## Canis lupus Phosphoinositide phospholipase C (PLCD1)

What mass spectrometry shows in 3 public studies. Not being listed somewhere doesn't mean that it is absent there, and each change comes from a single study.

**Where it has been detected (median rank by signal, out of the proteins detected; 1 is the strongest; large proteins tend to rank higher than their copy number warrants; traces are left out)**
endothelial colony-forming cells	rank 1200 of 7200 (1 study)
mammary tumor	rank 690 of 2000 (1 study)

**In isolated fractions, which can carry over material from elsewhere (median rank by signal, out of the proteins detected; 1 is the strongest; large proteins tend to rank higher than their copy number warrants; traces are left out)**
dog uterine stromal cells, extracellular vesicles	rank 530 of 2200 (1 study)